# MAGI2 (Membrane-associated guanylate kinase, WW and PDZ domain-containing protein 2) in Homo sapiens [Q86UL8]

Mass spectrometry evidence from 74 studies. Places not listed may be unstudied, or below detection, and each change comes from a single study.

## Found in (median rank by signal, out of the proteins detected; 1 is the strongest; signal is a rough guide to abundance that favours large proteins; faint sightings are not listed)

glomerulus  no. 340 of 1800 (4 studies, 79 to 1100)
glomeruli  no. 340 of 1600 (3 studies, 200 to 760)
kidney organoids  no. 610 of 4200 (1 study)
prefrontal cortex  no. 1200 of 8500 (1 study)
iPSC-derived cortical neurons  no. 1200 of 4600 (1 study)
frontal cortex  no. 1200 of 4100 (3 studies, 1200 to 2100)
cerebral cortex  no. 1400 of 5500 (4 studies, 1300 to 2300)
motor cortex  no. 1100 of 3000 (1 study)
perirhinal cortex  no. 1500 of 4900 (1 study)
entorhinal cortex  no. 1600 of 4800 (1 study)
premotor cortex  no. 1400 of 3700 (1 study)
white matter  no. 1900 of 6900 (1 study)
heart left ventricle  no. 1300 of 2500 (1 study)
iPSC-derived neural cells  no. 2600 of 8300 (1 study)
hippocampal graft (Homo sapiens with Mus musculus)  no. 2700 of 7600 (1 study)
Purkinje cells  no. 1900 of 3400 (1 study)
cerebellum  no. 2100 of 3800 (1 study)
MAST109 cells  no. 3200 of 8700 (1 study)
temporal cortex  no. 2400 of 4800 (2 studies, 2100 to 2600)
hippocampus  no. 2200 of 4100 (2 studies, 2100 to 2400)
cortical organoids  no. 2700 of 6100 (1 study)
brain  no. 2400 of 4900 (4 studies, 1700 to 2900)
high-grade glioma  no. 2500 of 4600 (1 study)
KCNR cells  no. 3500 of 8700 (1 study)
Mast97 cells  no. 3800 of 8700 (1 study)
temporal lobe  no. 2500 of 3800 (1 study)
kidney  no. 3100 of 5400 (2 studies, 3100 to 3200)
GSC456 glioblastoma stem cells  no. 3500 of 7000 (1 study)
induced neurons  no. 3900 of 8000 (2 studies, 3800 to 4100)
dentate gyrus  no. 3100 of 4900 (1 study)
substantia nigra  no. 3300 of 5000 (2 studies, 3000 to 3700)
iPSC-derived neurons  no. 3900 of 6900 (3 studies, 3600 to 4200)
cerebral organoids  no. 3900 of 6800 (3 studies, 3700 to 4700)
iPSC-derived neuronal cells  no. 4300 of 7600 (1 study)
iPSC-derived dopaminergic neurons  no. 4600 of 8800 (1 study)
2-cell embryo  no. 3900 of 6100 (1 study)
iPSC-derived cardiomyocytes  no. 5500 of 11000 (1 study)
germinal vesicle oocytes  no. 4000 of 6000 (1 study)
kidney cortex  no. 4100 of 6200 (1 study)
ARPE-19 cells  no. 4800 of 8300 (1 study)
MM.1S cells  no. 5000 of 8300 (1 study)
embryoid bodies  no. 5500 of 9500 (1 study)
induced pluripotent stem cells  no. 5500 of 9600 (1 study)
TIG-3 cells  no. 4600 of 6700 (1 study)
pancreatic neuroendocrine neoplasm  no. 4700 of 7000 (1 study)
iPSC-derived retinal pigment epithelium  no. 5200 of 7600 (1 study)
foreskin fibroblasts  no. 6100 of 9000 (1 study)
embryonic stem cells  no. 6200 of 9000 (1 study)

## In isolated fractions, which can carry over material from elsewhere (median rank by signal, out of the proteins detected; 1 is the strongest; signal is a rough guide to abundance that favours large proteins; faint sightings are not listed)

angular gyrus, sarkosyl-insoluble fraction  no. 910 of 7500 (1 study)
brain, sarkosyl-insoluble fraction  no. 730 of 2500 (1 study)
cerebral cortex, synaptoneurosomes  no. 1500 of 5400 (1 study)

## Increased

10-week cortical organoids differentiated from human induced pluripotent stem cells vs human induced pluripotent stem cells (UCLiOO017-A-1 line); cortical organoids (IDMA medium) vs undifferentiated iPSCs: 8-fold (n=3)
human neural stem cells differentiated in culture for 14 days vs human neural stem cells in culture; 14 days of differentiation (PBS) vs undifferentiated: 2.8-fold (n=3)
human hiPSC-derived Ngn2-induced neurons vs human hiPSCs; Ngn2-induced neurons (18 days) vs hiPSCs: 13-fold (n=2)
H9 human embryonic stem cells differentiating into induced neurons by NGN2 induction; day 12 vs day 0 of neuronal differentiation: 1.8-fold (n=2)
human KOLF2.1J iPSCs differentiated into neurons in culture; day 10 of neuronal differentiation vs undifferentiated iPSCs: 2.3-fold (n=5)
human KOLF2.1J iPSCs differentiated into neurons in culture; day 14 of neuronal differentiation vs undifferentiated iPSCs: 4.1-fold (n=5)
human KOLF2.1J iPSCs differentiated into neurons in culture; day 21 of neuronal differentiation vs undifferentiated iPSCs: 5.3-fold (n=5)
human KOLF2.1J iPSCs differentiated into neurons in culture; day 28 of neuronal differentiation vs undifferentiated iPSCs: 6.4-fold (n=5)
human RC-K8 lymphoma cell clones; ZNF217 knockout vs wild type: 2.3-fold (n=4)
human ReNcell neural stem cells differentiated into neurons; day 3 vs day 0 of neuronal induction, 2D culture: 1.8-fold (n=2)
human ReNcell neural stem cells differentiated into neurons; day 8 vs day 0 of neuronal induction, 2D culture: 2.1-fold (n=2)
human ReNcell neural stem cells differentiated into neurons; day 18 vs day 0 of neuronal induction, 2D culture: 1.5-fold (n=2)
human SH-SY5Y neuroblastoma cells; differentiation for 10 days vs undifferentiated, wild type: 2.9-fold (n=3)

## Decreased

human ASC/TERT1 adipose-derived mesenchymal stem cells carrying an empty vector; osteogenic induction for 14 days vs growth medium (day 0), mock control cells: 1.7-fold (n=3)
human Calu-3 lung adenocarcinoma cells; alpha variant SARS-CoV-2 (7 days) vs not infected: 1.5-fold (n=3)
proliferative early-passage human IMR90 lung fibroblasts; hydrogen peroxide (2 h, lysed 24 h later) vs untreated: 1.5-fold (n=3)
H9 human embryonic stem cells differentiating into induced neurons by NGN2 induction; day 1 vs day 0 of neuronal differentiation: 2-fold (n=2)
H9 human embryonic stem cells differentiating into induced neurons by NGN2 induction; day 2 vs day 0 of neuronal differentiation: 2.5-fold (n=2)
human iPSC-derived cortical neurons; HTT antisense oligonucleotide vs non-targeting control antisense oligonucleotide: 3.3-fold (n=5)
kidney organoids differentiated from human induced pluripotent stem cells; day 34 vs day 22 of differentiation: 37-fold (n=3)
human induced pluripotent stem cell-derived retinal pigment epithelium monolayers; 48 h after enzymatic dissociation vs undissociated monolayer: 1.6-fold (n=3)
full-thickness skin biopsies from leg wounds of healthy older adults; 2 days after wounding vs 1 day after wounding: 4-fold (n=14)
full-thickness skin biopsies from leg wounds of healthy older adults; 7 days after wounding vs 1 day after wounding: 7.6-fold (n=14)

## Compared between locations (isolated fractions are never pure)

cortical brain tissue of healthy adult humans; isolated cerebral vessels vs bulk cortical tissue: 3.3-fold lower (n=4)

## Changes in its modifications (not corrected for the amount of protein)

S1126 phosphorylation (Q86UL8): human pluripotent stem cells differentiating into cerebral organoids; 4 days vs 0 min of differentiation: 3.6-fold lower (n=4)
S1126 phosphorylation (Q86UL8): human pluripotent stem cells differentiating into cerebral organoids; 8 days vs 0 min of differentiation: 2.9-fold lower (n=4)
T1089 phosphorylation (Q86UL8): human ML-1 cells; 10% serum (10 min) vs untreated: 4.7-fold higher (n=4)